NCU04292 Branched-chain-amino-acid aminotransferase, Neurospora crassa

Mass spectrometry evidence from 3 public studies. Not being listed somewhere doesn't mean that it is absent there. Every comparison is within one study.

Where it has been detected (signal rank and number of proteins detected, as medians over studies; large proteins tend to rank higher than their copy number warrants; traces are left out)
- cultured cells: #320 of 3200 (2 studies, 220 to 430)
- conidia: #400 of 3600 (1 study)
- mycelium: #570 of 3600 (1 study)